**Parathyroid hormone-related protein (PTHLH) in Bos taurus**

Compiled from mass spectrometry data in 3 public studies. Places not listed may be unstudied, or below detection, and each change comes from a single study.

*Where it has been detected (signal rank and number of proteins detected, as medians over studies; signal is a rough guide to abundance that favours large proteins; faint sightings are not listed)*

- milk (Bos mutus with Bos taurus) | #130 of 410 (1 study)
- milk | #170 of 410 (2 studies, 160 to 180)
- yogurt (microbial community with Bos taurus) | #380 of 580 (1 study)
- cottage cheese (microbial community with Bos taurus) | #450 of 700 (1 study)
- milk somatic cells | #720 of 1500 (1 study)
- Brie cheese (microbial community with Bos taurus) | #970 of 1400 (1 study)